# Pip5kl1, Phosphatidylinositol 4-phosphate 5-kinase-like protein 1, Mus musculus

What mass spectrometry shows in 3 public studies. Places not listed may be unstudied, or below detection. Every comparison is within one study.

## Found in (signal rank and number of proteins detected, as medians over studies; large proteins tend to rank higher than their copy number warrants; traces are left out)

- lens fiber cells; rank 970 of 2300 (1 study)
- lens; rank 1400 of 3100 (2 studies, 1100 to 1700)

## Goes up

- whole lenses of postnatal day 1 C57BL/6J mice vs whole lenses of embryonic day 15.5 C57BL/6J mice; postnatal day 1 vs embryonic day 15.5, wild type: 1.5x (n=3)